## Glycine max GLYMA_16G037900 (Uncharacterized protein)

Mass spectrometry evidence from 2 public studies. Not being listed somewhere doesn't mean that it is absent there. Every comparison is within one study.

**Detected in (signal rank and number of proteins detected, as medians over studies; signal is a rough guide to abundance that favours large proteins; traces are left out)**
• leaf  rank 1200 of 7200 (1 study)
• root  rank 2600 of 5500 (1 study)

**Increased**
• flooding (2 days) vs non-flooded, in wild type [roots including hypocotyl of 4-day-old soybean seedlings, cultivar Enrei]: 2.1x (n=3)